**Danio rerio AP-3 complex subunit delta-1 (ap3d1)**

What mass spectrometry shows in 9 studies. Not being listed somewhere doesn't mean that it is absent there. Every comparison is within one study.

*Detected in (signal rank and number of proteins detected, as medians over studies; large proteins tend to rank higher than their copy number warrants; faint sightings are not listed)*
larval trunk [no. 120 of 5700 (1 study)]
gastrointestinal tract [no. 310 of 1700 (1 study)]
sperm [no. 1500 of 4700 (1 study)]
PAC2 cells [no. 1800 of 6400 (1 study)]
embryo [no. 2100 of 5700 (2 studies, 1200 to 2900)]
eye [no. 1500 of 2700 (1 study)]
liver [no. 2400 of 5200 (1 study)]
ventricle [no. 2900 of 5000 (1 study)]
atrium [no. 3100 of 5300 (1 study)]